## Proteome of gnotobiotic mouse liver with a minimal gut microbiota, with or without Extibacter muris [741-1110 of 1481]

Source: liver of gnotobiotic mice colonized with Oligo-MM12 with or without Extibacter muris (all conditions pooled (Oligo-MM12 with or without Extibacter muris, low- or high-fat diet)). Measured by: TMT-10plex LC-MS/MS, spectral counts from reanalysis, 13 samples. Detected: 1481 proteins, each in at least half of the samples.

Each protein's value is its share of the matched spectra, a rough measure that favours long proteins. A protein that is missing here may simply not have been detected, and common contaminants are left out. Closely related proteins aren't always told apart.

- Denr – Density-regulated protein — 310 ppm
- Pipox – Peroxisomal sarcosine oxidase — 310 ppm, found in 12 of 13
- Hsd17b10 – 3-hydroxyacyl-CoA dehydrogenase type-2 — 310 ppm, found in 12 of 13
- Des – Desmin — 310 ppm
- Bcap31 – B-cell receptor-associated protein 31 — 310 ppm
- Selenbp1 – Methanethiol oxidase — 310 ppm
- Hist2h2aa1 – Histone H2A type 2-A — 310 ppm
- Bhmt2 – S-methylmethionine--homocysteine S-methyltransferase BHMT2 — 310 ppm
- Agxt2 – Alanine--glyoxylate aminotransferase 2, mitochondrial — 300 ppm
- Rpl22 – Large ribosomal subunit protein eL22 — 300 ppm
- Snx3 – Sorting nexin-3 — 300 ppm
- Psma7 – Proteasome subunit alpha type-7 — 300 ppm
- Ugt2a3 – UDP-glucuronosyltransferase 2A3 — 300 ppm
- Pacsin3 – Protein kinase C and casein kinase II substrate protein 3 — 300 ppm
- Ppif – Peptidyl-prolyl cis-trans isomerase F, mitochondrial — 300 ppm
- Rps29 – Small ribosomal subunit protein uS14 — 300 ppm
- Tmpo – Lamina-associated polypeptide 2, isoforms beta/delta/epsilon/gamma — 300 ppm
- Oat – Ornithine aminotransferase, mitochondrial — 300 ppm
- Clpx – ATP-dependent clpX-like chaperone, mitochondrial — 300 ppm
- Pura – Transcriptional activator protein Pur-alpha — 300 ppm
- Set – Protein SET — 300 ppm
- Ufm1 – Ubiquitin-fold modifier 1 — 290 ppm
- Cxadr – Coxsackievirus and adenovirus receptor homolog — 290 ppm
- Sec61b – Protein transport protein Sec61 subunit beta — 290 ppm
- Rplp1 – Large ribosomal subunit protein P1 — 290 ppm
- Cd2ap – CD2-associated protein — 290 ppm
- Ngp – Neutrophilic granule protein — 290 ppm, found in 12 of 13
- Eps15l1 – Epidermal growth factor receptor substrate 15-like 1 — 290 ppm
- Por – NADPH--cytochrome P450 reductase — 290 ppm
- Tstd1 – Thiosulfate sulfurtransferase (rhodanese)-like domain containing 1 — 290 ppm
- Nfu1 – NFU1 iron-sulfur cluster scaffold homolog, mitochondrial — 290 ppm
- Ube2v1 – Ubiquitin-conjugating enzyme E2 variant 1 — 290 ppm
- Idi1 – Isopentenyl-diphosphate Delta-isomerase 1 — 290 ppm
- Lgals1 – Galectin-1 — 290 ppm
- Lrg1 – Leucine-rich HEV glycoprotein — 290 ppm
- Tmt1b – Thiol S-methyltransferase TMT1B — 290 ppm
- Pcyt2 – Ethanolamine-phosphate cytidylyltransferase — 290 ppm
- Cnn3 – Calponin-3 — 290 ppm
- Vdac2 – Non-selective voltage-gated ion channel VDAC2 — 290 ppm
- Rpl13 – Large ribosomal subunit protein eL13 — 290 ppm
- Tpm3 – Tropomyosin alpha-3 chain — 290 ppm
- Aldh1a7 – Aldehyde dehydrogenase, cytosolic 1 — 280 ppm, found in 12 of 13
- Cnpy3 – Protein canopy homolog 3 — 280 ppm
- Gpi – Glucose-6-phosphate isomerase — 280 ppm
- Chmp1a – Charged multivesicular body protein 1a — 280 ppm
- Edf1 – Endothelial differentiation-related factor 1 — 280 ppm, found in 12 of 13
- Ces2a – Pyrethroid hydrolase Ces2a — 280 ppm
- Cct6a – T-complex protein 1 subunit zeta — 280 ppm, found in 12 of 13
- Ndufa8 – NADH dehydrogenase [ubiquinone] 1 alpha subcomplex subunit 8 — 280 ppm, found in 12 of 13
- Pccb – Propionyl-CoA carboxylase beta chain, mitochondrial — 280 ppm
- Hpcal1 – Hippocalcin-like protein 1 — 280 ppm, found in 12 of 13
- Rbm39 – RNA-binding protein 39 — 280 ppm
- Ighm – Immunoglobulin heavy constant mu — 280 ppm
- Ppm1a – Protein phosphatase 1A — 280 ppm
- Cct8 – T-complex protein 1 subunit theta — 280 ppm
- Mettl26 – Methyltransferase-like 26 — 280 ppm
- Cyp2a12 – Cytochrome P450 2A12 — 280 ppm, found in 12 of 13
- Acox2 – Peroxisomal acyl-coenzyme A oxidase 2 — 280 ppm, found in 12 of 13
- Bckdhb – 2-oxoisovalerate dehydrogenase subunit beta, mitochondrial — 280 ppm
- Slc27a5 – Long-chain fatty acid transport protein 5 — 280 ppm, found in 12 of 13
- Elob – Elongin-B — 270 ppm
- Tpm2 – Tropomyosin beta chain — 270 ppm
- Rpl37 – Large ribosomal subunit protein eL37 — 270 ppm
- Stard10 – START domain-containing protein 10 — 270 ppm
- Rpl27 – Large ribosomal subunit protein eL27 — 270 ppm
- Rnf114 – E3 ubiquitin-protein ligase RNF114 — 270 ppm
- Hdhd3 – Haloacid dehalogenase-like hydrolase domain-containing protein 3 — 270 ppm, found in 12 of 13
- Txnl1 – Thioredoxin-like protein 1 — 270 ppm
- Cfl2 – Cofilin-2 — 270 ppm
- Cltc – Clathrin heavy chain 1 — 270 ppm
- Rala – Ras-related protein Ral-A — 270 ppm, found in 12 of 13
- Hgs – Hepatocyte growth factor-regulated tyrosine kinase substrate — 270 ppm
- Ptgr2 – Prostaglandin reductase 2 — 260 ppm
- Gamt – Guanidinoacetate N-methyltransferase — 260 ppm, found in 12 of 13
- Acp1 – Low molecular weight phosphotyrosine protein phosphatase — 260 ppm
- Acta1 – Actin, alpha skeletal muscle — 260 ppm
- Psmc6 – 26S proteasome regulatory subunit 10B — 260 ppm
- Rpl32 – Large ribosomal subunit protein eL32 — 260 ppm
- Rps13 – Small ribosomal subunit protein uS15 — 260 ppm, found in 12 of 13
- Efhd2 – EF-hand domain-containing protein D2 — 260 ppm
- Rpl7a – Large ribosomal subunit protein eL8 — 260 ppm, found in 12 of 13
- Lonp1 – Lon protease homolog, mitochondrial — 260 ppm
- Clip1 – CAP-Gly domain-containing linker protein 1 — 260 ppm, found in 11 of 13
- Gng12 – Guanine nucleotide-binding protein G(I)/G(S)/G(O) subunit gamma-12 — 260 ppm
- Dhrs4 – Dehydrogenase/reductase SDR family member 4 — 260 ppm
- Txndc17 – Thioredoxin domain-containing protein 17 — 260 ppm, found in 12 of 13
- Rpl9 – Large ribosomal subunit protein uL6 — 260 ppm
- Rpl21 – Large ribosomal subunit protein eL21 — 260 ppm
- Q91WE4 – UPF0729 protein C18orf32 homolog — 250 ppm
- Ctnnd1 – Catenin delta-1 — 250 ppm, found in 12 of 13
- Sds – L-serine dehydratase/L-threonine deaminase — 250 ppm, found in 11 of 13
- Ugt2b34 – UDP-glucuronosyltransferase — 250 ppm
- Slco1b2 – Solute carrier organic anion transporter family member 1B2 — 250 ppm
- Gstt1 – Glutathione S-transferase theta-1 — 250 ppm
- Apoa2 – Apolipoprotein A-II — 250 ppm
- Asgr1 – Asialoglycoprotein receptor 1 — 250 ppm
- H2az1 – Histone H2A.Z — 250 ppm
- Cgnl1 – Cingulin-like protein 1 — 250 ppm, found in 12 of 13
- Ccdc124 – Coiled-coil domain-containing protein 124 — 250 ppm, found in 12 of 13
- Cap1 – Adenylyl cyclase-associated protein 1 — 250 ppm
- Cacybp – Calcyclin-binding protein — 250 ppm, found in 12 of 13
- Rpl36 – Large ribosomal subunit protein eL36 — 250 ppm
- Pfdn6 – Prefoldin subunit 6 — 250 ppm
- Srsf6 – Serine/arginine-rich splicing factor 6 — 250 ppm
- Dhdh – Trans-1,2-dihydrobenzene-1,2-diol dehydrogenase — 240 ppm
- Ctsz – Cathepsin Z — 240 ppm
- Mrpl40 – Large ribosomal subunit protein mL40 — 240 ppm, found in 12 of 13
- Pbld1 – Phenazine biosynthesis-like domain-containing protein 1 — 240 ppm
- Rpe – Ribulose-phosphate 3-epimerase — 240 ppm
- Arhgdia – Rho GDP-dissociation inhibitor 1 — 240 ppm
- Hmgb2 – High mobility group protein B2 — 240 ppm
- Pfdn1 – Prefoldin subunit 1 — 240 ppm
- Fkbp1a – Peptidyl-prolyl cis-trans isomerase FKBP1A — 240 ppm
- Pex14 – Peroxisomal membrane protein PEX14 — 240 ppm
- Gbe1 – 1,4-alpha-glucan-branching enzyme — 240 ppm, found in 11 of 13
- M6pr – Cation-dependent mannose-6-phosphate receptor — 240 ppm
- Necap1 – Adaptin ear-binding coat-associated protein 1 — 230 ppm
- Rps23 – Small ribosomal subunit protein uS12 — 230 ppm, found in 12 of 13
- Baat – Bile acid-CoA:amino acid N-acyltransferase — 230 ppm
- Napg – Gamma-soluble NSF attachment protein — 230 ppm, found in 12 of 13
- Rbm10 – RNA-binding protein 10 — 230 ppm
- Rtn4 – Reticulon-4 — 230 ppm
- Echdc3 – Enoyl-CoA hydratase domain-containing protein 3, mitochondrial — 230 ppm, found in 12 of 13
- Usp5 – Ubiquitin carboxyl-terminal hydrolase 5 — 230 ppm, found in 11 of 13
- Rpl29 – Large ribosomal subunit protein eL29 — 230 ppm
- Rpl26 – Large ribosomal subunit protein uL24 — 230 ppm
- Csrp1 – Cysteine and glycine-rich protein 1 — 230 ppm, found in 12 of 13
- Aadac – Arylacetamide deacetylase — 230 ppm
- Atp5f1e – ATP synthase F(1) complex subunit epsilon, mitochondrial — 230 ppm
- Gigyf2 – GRB10-interacting GYF protein 2 — 230 ppm, found in 11 of 13
- Fcgrt – IgG receptor FcRn large subunit p51 — 230 ppm
- Btf3l4 – Transcription factor BTF3 homolog 4 — 230 ppm
- Timm9 – Mitochondrial import inner membrane translocase subunit Tim9 — 230 ppm
- Cpt2 – Carnitine O-palmitoyltransferase 2, mitochondrial — 230 ppm
- Bola2 – BolA-like protein 2 — 230 ppm, found in 12 of 13
- Dnajc8 – DnaJ homolog subfamily C member 8 — 230 ppm
- Akr1d1 – Aldo-keto reductase family 1 member D1 — 230 ppm
- Ifi35 – Interferon-induced 35 kDa protein homolog — 220 ppm
- Ehd3 – EH domain-containing protein 3 — 220 ppm, found in 10 of 13
- Mmab – Corrinoid adenosyltransferase MMAB — 220 ppm
- Sfxn1 – Sideroflexin-1 — 220 ppm
- Slirp – SRA stem-loop-interacting RNA-binding protein, mitochondrial — 220 ppm
- H1-4 – Histone H1.4 — 220 ppm, found in 12 of 13
- Snca – Alpha-synuclein — 220 ppm, found in 12 of 13
- Dlg1 – Disks large homolog 1 — 220 ppm
- Txlna – Alpha-taxilin — 220 ppm
- Hal – Histidine ammonia-lyase — 220 ppm
- Iah1 – Isoamyl acetate-hydrolyzing esterase 1 homolog — 220 ppm, found in 11 of 13
- Atp6v1g1 – V-type proton ATPase subunit G 1 — 220 ppm
- Ak4 – Adenylate kinase 4, mitochondrial — 220 ppm
- Hnrnpdl – Heterogeneous nuclear ribonucleoprotein D-like — 220 ppm, found in 11 of 13
- Hmgn1 – Non-histone chromosomal protein HMG-14 — 220 ppm
- Wbp2 – WW domain-binding protein 2 — 220 ppm
- Mbl2 – Mannose-binding protein C — 220 ppm
- Tmem205 – Transmembrane protein 205 — 220 ppm
- Tmed9 – Transmembrane emp24 domain-containing protein 9 — 220 ppm
- Gdi2 – Rab GDP dissociation inhibitor beta — 220 ppm, found in 12 of 13
- Fubp3 – K Homology domain-containing protein — 220 ppm, found in 12 of 13
- Fam107b – Protein FAM107B — 220 ppm, found in 12 of 13
- Rad23a – UV excision repair protein RAD23 homolog A — 220 ppm
- S100a11 – Protein S100-A11 — 220 ppm
- Tial1 – Nucleolysin TIAR — 220 ppm
- Arpc5 – Actin-related protein 2/3 complex subunit 5 — 210 ppm
- Cyp4a12b – Cytochrome P450 4A12B — 210 ppm, found in 11 of 13
- Kgd4 – Alpha-ketoglutarate dehydrogenase component 4 — 210 ppm
- Fau – Ubiquitin-like FUBI-ribosomal protein eS30 fusion protein — 210 ppm
- Dag1 – Dystroglycan 1 — 210 ppm
- Ddx3x – ATP-dependent RNA helicase DDX3X — 210 ppm
- Pter – N-acetyltaurine hydrolase — 210 ppm
- Gcat – 2-amino-3-ketobutyrate coenzyme A ligase, mitochondrial — 210 ppm, found in 12 of 13
- Slc38a3 – Sodium-coupled neutral amino acid transporter 3 — 210 ppm
- Dek – Protein DEK — 210 ppm
- Vamp8 – Vesicle-associated membrane protein 8 — 210 ppm
- Thrsp – Thyroid hormone-inducible hepatic protein — 210 ppm
- Tpmt – Thiopurine S-methyltransferase — 210 ppm
- Srrm1 – Serine/arginine repetitive matrix protein 1 — 210 ppm
- Chmp1b1 – Charged multivesicular body protein 1B1 — 210 ppm
- Mycbp – c-Myc-binding protein — 210 ppm, found in 11 of 13
- Kyat3 – Kynurenine--oxoglutarate transaminase 3 — 210 ppm, found in 11 of 13
- Igbp1 – Immunoglobulin-binding protein 1 — 210 ppm, found in 12 of 13
- Psma2 – Proteasome subunit alpha type-2 — 200 ppm, found in 12 of 13
- Snap29 – Synaptosomal-associated protein 29 — 200 ppm, found in 11 of 13
- H2-K1 – H-2 class I histocompatibility antigen, K-K alpha chain — 200 ppm, found in 11 of 13
- Fhl1 – Four and a half LIM domains protein 1 — 200 ppm
- Golim4 – Golgi integral membrane protein 4 — 200 ppm, found in 11 of 13
- Shfl – Shiftless antiviral inhibitor of ribosomal frameshifting protein homolog — 200 ppm, found in 11 of 13
- Golga2 – Golgin subfamily A member 2 — 200 ppm, found in 11 of 13
- Spta1 – Spectrin alpha chain, erythrocytic 1 — 200 ppm, found in 12 of 13
- Dhrs1 – Dehydrogenase/reductase SDR family member 1 — 200 ppm, found in 11 of 13
- Safb2 – Scaffold attachment factor B2 — 200 ppm, found in 12 of 13
- Cbx1 – Chromobox protein homolog 1 — 200 ppm
- H1-0 – Histone H1.0 — 200 ppm, found in 12 of 13
- Ssb – Lupus La protein homolog — 200 ppm, found in 12 of 13
- Rab5c – Ras-related protein Rab-5C — 200 ppm
- Pcbp2 – Poly(rC)-binding protein 2 — 200 ppm
- Cfi – Complement factor I — 200 ppm, found in 11 of 13
- Tagln – Transgelin — 200 ppm
- Sec14l4 – SEC14-like protein 4 — 200 ppm, found in 12 of 13
- Amdhd1 – Probable imidazolonepropionase — 200 ppm, found in 10 of 13
- Banf1 – Barrier-to-autointegration factor — 200 ppm, found in 12 of 13
- Atxn2 – Ataxin-2 — 200 ppm, found in 12 of 13
- Sar1b – Small COPII coat GTPase SAR1B — 200 ppm
- Rpl37a – Large ribosomal subunit protein eL43 — 200 ppm
- Mtco2 – Cytochrome c oxidase subunit 2 — 200 ppm, found in 11 of 13
- Fdps – Farnesyl pyrophosphate synthase — 200 ppm, found in 12 of 13
- Psma6 – Proteasome subunit alpha type-6 — 190 ppm, found in 11 of 13
- Igkc – Immunoglobulin kappa constant — 190 ppm
- Arpc5l – Actin-related protein 2/3 complex subunit 5-like protein — 190 ppm
- Rac1 – Ras-related C3 botulinum toxin substrate 1 — 190 ppm
- Kmo – Kynurenine 3-monooxygenase — 190 ppm, found in 12 of 13
- Prrc1 – Protein PRRC1 — 190 ppm, found in 12 of 13
- Apoa5 – Apolipoprotein A-V — 190 ppm, found in 11 of 13
- Ifitm3 – Interferon-induced transmembrane protein 3 — 190 ppm
- Ptges3 – Prostaglandin E synthase 3 — 190 ppm, found in 12 of 13
- Col6a2 – Collagen alpha-2(VI) chain — 190 ppm, found in 11 of 13
- B2m – Beta-2-microglobulin — 190 ppm
- Eif4a2 – Eukaryotic initiation factor 4A-II — 190 ppm, found in 11 of 13
- Rpl27a – Large ribosomal subunit protein uL15 — 190 ppm
- Dpyd – Dihydropyrimidine dehydrogenase [NADP(+)] — 190 ppm, found in 12 of 13
- Rps15a – Small ribosomal subunit protein uS8 — 190 ppm
- Trmt112 – Multifunctional methyltransferase subunit TRM112-like protein — 190 ppm
- Cavin1 – Caveolae-associated protein 1 — 190 ppm
- Ndufa5 – NADH dehydrogenase [ubiquinone] 1 alpha subcomplex subunit 5 — 190 ppm, found in 11 of 13
- Stard5 – StAR-related lipid transfer protein 5 — 190 ppm, found in 12 of 13
- Pnn – Pinin — 180 ppm, found in 12 of 13
- Ugt2b36 – UDP-glucuronosyltransferase — 180 ppm, found in 12 of 13
- Pnp – Purine nucleoside phosphorylase — 180 ppm, found in 11 of 13
- Keg1 – Glycine N-acyltransferase-like protein Keg1 — 180 ppm, found in 11 of 13
- Rps11 – Small ribosomal subunit protein uS17 — 180 ppm
- Akr1c19 – Aldo-keto reductase family 1, member C19 — 180 ppm, found in 11 of 13
- Rab1b – Ras-related protein Rab-1B — 180 ppm, found in 11 of 13
- Cox7a2 – Cytochrome c oxidase subunit 7A2, mitochondrial — 180 ppm
- Nup62 – Nuclear pore glycoprotein p62 — 180 ppm, found in 12 of 13
- Eps15 – Epidermal growth factor receptor substrate 15 — 180 ppm, found in 12 of 13
- Tma7 – Translation machinery-associated protein 7 — 180 ppm, found in 12 of 13
- S100a13 – Protein S100-A13 — 180 ppm
- Akap1 – A-kinase anchor protein 1, mitochondrial — 180 ppm, found in 12 of 13
- Pgrmc2 – Membrane-associated progesterone receptor component 2 — 180 ppm, found in 12 of 13
- Psmb6 – Proteasome subunit beta type-6 — 180 ppm
- H3-3a – Histone H3.3 — 180 ppm, found in 12 of 13
- Mccc2 – Methylcrotonoyl-CoA carboxylase beta chain, mitochondrial — 180 ppm, found in 11 of 13
- Chdh – Choline dehydrogenase, mitochondrial — 180 ppm, found in 11 of 13
- Cct3 – T-complex protein 1 subunit gamma — 180 ppm, found in 12 of 13
- Ces1 – Liver carboxylesterase 1 — 180 ppm, found in 12 of 13
- Ensa – Alpha-endosulfine — 180 ppm, found in 12 of 13
- Gm6793 – Heterogeneous nuclear ribonucleoprotein A3 — 180 ppm, found in 12 of 13
- Echdc2 – Enoyl-CoA hydratase domain-containing protein 2, mitochondrial — 180 ppm
- Rpl19 – Large ribosomal subunit protein eL19 — 180 ppm, found in 12 of 13
- Uqcrq – Cytochrome b-c1 complex subunit 8 — 180 ppm, found in 12 of 13
- Hsph1 – Heat shock protein 105 kDa — 170 ppm, found in 10 of 13
- Sptbn1 – Spectrin beta chain, non-erythrocytic 1 — 170 ppm, found in 11 of 13
- Kif13b – Kinesin family member 13B — 170 ppm, found in 12 of 13
- Lamp1 – Lysosome-associated membrane glycoprotein 1 — 170 ppm
- Gprin3 – G protein-regulated inducer of neurite outgrowth 3 — 170 ppm, found in 10 of 13
- Tpp1 – Tripeptidyl-peptidase 1 — 170 ppm
- Cisd2 – CDGSH iron-sulfur domain-containing protein 2 — 170 ppm, found in 10 of 13
- Pecr – Peroxisomal trans-2-enoyl-CoA reductase — 170 ppm
- Hao1 – 2-Hydroxyacid oxidase 1 — 170 ppm
- Mecp2 – Methyl-CpG-binding protein 2 — 170 ppm
- Atxn2l – Ataxin-2-like protein — 170 ppm, found in 11 of 13
- Atp5mf – ATP synthase F(0) complex subunit f, mitochondrial — 170 ppm, found in 10 of 13
- Tecr – Very-long-chain enoyl-CoA reductase — 170 ppm, found in 11 of 13
- Rpl30 – Large ribosomal subunit protein eL30 — 170 ppm, found in 12 of 13
- Selenof – Selenoprotein F — 170 ppm, found in 10 of 13
- Rpl24 – Large ribosomal subunit protein eL24 — 170 ppm, found in 10 of 13
- Rbp1 – Retinol-binding protein 1 — 170 ppm
- Pam16 – Mitochondrial import inner membrane translocase subunit TIM16 — 170 ppm
- Ndufs3 – NADH dehydrogenase [ubiquinone] iron-sulfur protein 3, mitochondrial — 170 ppm, found in 10 of 13
- Rps16 – Small ribosomal subunit protein uS9 — 170 ppm, found in 11 of 13
- Gk – Glycerol kinase — 170 ppm, found in 11 of 13
- Tjp2 – Tight junction protein 2 — 170 ppm, found in 11 of 13
- Snrpg – Small nuclear ribonucleoprotein G — 170 ppm, found in 12 of 13
- Zyx – Zyxin — 170 ppm, found in 12 of 13
- Trim28 – Transcription intermediary factor 1-beta — 170 ppm, found in 12 of 13
- Hsd17b11 – Estradiol 17-beta-dehydrogenase 11 — 170 ppm
- Rnaset2b – Ribonuclease T2-B — 170 ppm, found in 12 of 13
- Aars1 – Alanine--tRNA ligase, cytoplasmic — 160 ppm, found in 10 of 13
- Hmgb3 – High mobility group protein B3 — 160 ppm, found in 12 of 13
- Gclm – Glutamate--cysteine ligase regulatory subunit — 160 ppm, found in 10 of 13
- Q7M084 – Kininogen, LMW — 160 ppm, found in 11 of 13
- Adrm1 – Proteasomal ubiquitin receptor ADRM1 — 160 ppm, found in 12 of 13
- Chchd4 – Mitochondrial intermembrane space import and assembly protein 40 — 160 ppm
- Eif5b – Eukaryotic translation initiation factor 5B — 160 ppm, found in 10 of 13
- Rps9 – Small ribosomal subunit protein uS4 — 160 ppm, found in 11 of 13
- Snu13 – NHP2-like protein 1 — 160 ppm
- Tardbp – TAR DNA-binding protein 43 — 160 ppm
- Yap1 – Transcriptional coactivator YAP1 — 160 ppm, found in 11 of 13
- Gspt1 – Eukaryotic peptide chain release factor GTP-binding subunit ERF3A — 160 ppm, found in 12 of 13
- Tubb5 – Tubulin beta-5 chain — 160 ppm, found in 11 of 13
- Q3THE6 – Ferritin — 160 ppm
- Snrpa – U1 small nuclear ribonucleoprotein A — 160 ppm, found in 12 of 13
- Hnrnph2 – Heterogeneous nuclear ribonucleoprotein H2 — 160 ppm, found in 12 of 13
- Mtarc1 – Mitochondrial amidoxime-reducing component 1 — 160 ppm, found in 12 of 13
- Phf5a – PHD finger-like domain-containing protein 5A — 160 ppm
- Pcmt1 – Protein-L-isoaspartate(D-aspartate) O-methyltransferase — 160 ppm, found in 12 of 13
- Slc2a2 – Solute carrier family 2, facilitated glucose transporter member 2 — 160 ppm
- Ranbp3 – Ran-binding protein 3 — 160 ppm
- Rab18 – Ras-related protein Rab-18 — 160 ppm
- Optn – Optineurin — 160 ppm, found in 10 of 13
- Washc2 – WASH complex subunit 2 — 160 ppm, found in 10 of 13
- Q8WUR0 – Protein C19orf12 homolog — 160 ppm, found in 12 of 13
- Ces3b – Carboxylesterase 3B — 160 ppm
- Pls3 – Plastin-3 — 160 ppm, found in 11 of 13
- Dynlrb1 – Dynein light chain roadblock-type 1 — 160 ppm
- Srsf5 – Serine/arginine-rich splicing factor 5 — 160 ppm, found in 12 of 13
- Tmem30a – Cell cycle control protein 50A — 160 ppm
- Apoc4 – Apolipoprotein C-IV — 150 ppm, found in 12 of 13
- Hexim1 – Protein HEXIM1 — 150 ppm, found in 11 of 13
- Slc25a20 – Mitochondrial carnitine/acylcarnitine carrier protein — 150 ppm, found in 10 of 13
- Pts – 6-pyruvoyl tetrahydrobiopterin synthase — 150 ppm
- Srsf11 – Serine and arginine-rich splicing factor 11 — 150 ppm, found in 10 of 13
- Rbbp4 – Histone-binding protein RBBP4 — 150 ppm, found in 11 of 13
- Pfdn5 – Prefoldin subunit 5 — 150 ppm, found in 12 of 13
- Prkar2a – cAMP-dependent protein kinase type II-alpha regulatory subunit — 150 ppm, found in 12 of 13
- Aqp1 – Aquaporin-1 — 150 ppm
- Cwc15 – Spliceosome-associated protein CWC15 homolog — 150 ppm, found in 11 of 13
- Mccc1 – Methylcrotonoyl-CoA carboxylase subunit alpha, mitochondrial — 150 ppm, found in 10 of 13
- Sumo2 – Small ubiquitin-related modifier 2 — 150 ppm
- Ndufv1 – NADH dehydrogenase [ubiquinone] flavoprotein 1, mitochondrial — 150 ppm, found in 10 of 13
- Jpt2 – Jupiter microtubule associated homolog 2 — 150 ppm, found in 10 of 13
- Ces1e – Carboxylesterase 1E — 150 ppm, found in 10 of 13
- Coa7 – Cytochrome c oxidase assembly factor 7 — 150 ppm, found in 11 of 13
- Pabpn1 – Polyadenylate-binding protein 2 — 150 ppm, found in 12 of 13
- Zpr1 – Zinc finger protein ZPR1 — 140 ppm, found in 11 of 13
- S100a8 – Protein S100-A8 — 140 ppm, found in 12 of 13
- Isca2 – Iron-sulfur cluster assembly 2 homolog, mitochondrial — 140 ppm, found in 12 of 13
- Rpl10 – Large ribosomal subunit protein uL16 — 140 ppm
- Cyp7b1 – Cytochrome P450 7B1 — 140 ppm, found in 12 of 13
- Capzb – F-actin-capping protein subunit beta — 140 ppm, found in 12 of 13
- Coa6 – Cytochrome c oxidase assembly factor 6 homolog — 140 ppm
- Bcl2l13 – Bcl-2-like protein 13 — 140 ppm, found in 12 of 13
- Pon1 – Serum paraoxonase/arylesterase 1 — 140 ppm, found in 12 of 13
- Marcksl1 – MARCKS-related protein — 140 ppm
- Tfg – TFG protein — 140 ppm, found in 12 of 13
- Rab6a – Ras-related protein Rab-6A — 140 ppm, found in 10 of 13
- Psmc2 – 26S proteasome regulatory subunit 7 — 140 ppm, found in 10 of 13
- Sdf2l1 – Stromal cell-derived factor 2-like protein 1 — 140 ppm
- Cyp27a1 – Sterol 26-hydroxylase, mitochondrial — 140 ppm, found in 11 of 13
- Cr1l – Complement component receptor 1-like protein — 140 ppm
- Cndp2 – Cytosolic non-specific dipeptidase — 140 ppm, found in 10 of 13
- Nectin2 – Nectin-2 — 140 ppm, found in 11 of 13
- Gsta4 – Glutathione S-transferase A4 — 140 ppm, found in 11 of 13
- Itga1 – Integrin alpha-1 — 140 ppm, found in 12 of 13
- Slc25a3 – Solute carrier family 25 member 3 — 140 ppm
- Son – Protein SON — 140 ppm, found in 11 of 13
- Mocs1 – Molybdenum cofactor biosynthesis protein 1 — 140 ppm
- Tmt1a – UbiE1 — 140 ppm, found in 11 of 13
- Adh4 – All-trans-retinol dehydrogenase [NAD(+)] ADH4 — 140 ppm, found in 10 of 13
- Rps24 – Small ribosomal subunit protein eS24 — 140 ppm, found in 11 of 13
- Nap1l4 – Nucleosome assembly protein 1-like 4 — 140 ppm, found in 9 of 13
- Prrc2a – Protein PRRC2A — 140 ppm, found in 12 of 13
- Gchfr – GTP cyclohydrolase 1 feedback regulatory protein — 140 ppm, found in 12 of 13
- Pex39 – Peroxisomal biogenesis factor 39 — 140 ppm, found in 12 of 13
- Ecm1 – Extracellular matrix protein 1 — 140 ppm, found in 12 of 13
- Pdcd6ip – Programmed cell death 6-interacting protein — 140 ppm, found in 11 of 13
- Sh3gl1 – Endophilin-A2 — 140 ppm, found in 10 of 13
- Cdc37 – Hsp90 co-chaperone Cdc37 — 140 ppm, found in 11 of 13
- Arl8b – ADP-ribosylation factor-like protein 8B — 140 ppm, found in 11 of 13
- Itga5 – Integrin alpha-5 — 130 ppm, found in 11 of 13
- Psmd2 – 26S proteasome non-ATPase regulatory subunit 2 — 130 ppm
- Ap2b1 – AP-2 complex subunit beta — 130 ppm, found in 11 of 13
- Tuba4a – Tubulin alpha-4A chain — 130 ppm
- Klc4 – Kinesin light chain 4 — 130 ppm, found in 10 of 13
- Ttc1 – Tetratricopeptide repeat protein 1 — 130 ppm, found in 11 of 13
- Mcfd2 – Multiple coagulation factor deficiency protein 2 homolog — 130 ppm, found in 12 of 13
- Mup3 – Major urinary protein 3 — 130 ppm
- Srp72 – Signal recognition particle subunit SRP72 — 130 ppm, found in 12 of 13
- Sec13 – Protein SEC13 homolog — 130 ppm, found in 11 of 13
- Mpc2 – Mitochondrial pyruvate carrier 2 — 130 ppm
- Serpinf2 – Alpha-2-antiplasmin — 130 ppm